**Myh2 – Myosin-2 in Rattus norvegicus**

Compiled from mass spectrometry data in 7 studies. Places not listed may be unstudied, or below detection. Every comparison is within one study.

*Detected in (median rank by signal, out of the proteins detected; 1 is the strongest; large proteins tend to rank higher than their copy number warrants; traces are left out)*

- tibialis anterior muscle	#3 of 640 (1 study)
- skeletal muscle	#9 of 3400 (1 study)
- plantaris muscle	#13 of 1100 (1 study)
- cochlea	#280 of 2000 (1 study)
- biotube graft	#550 of 1600 (1 study)
- cerebrospinal fluid	#490 of 990 (1 study)
- spinal cord	#4200 of 7100 (1 study)

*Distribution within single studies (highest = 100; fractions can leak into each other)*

- skeletal muscle 100, testis 12, kidney 1, lung 1

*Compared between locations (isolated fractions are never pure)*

- Rattus norvegicus | leg muscle vs kidney | 220× higher (n=4)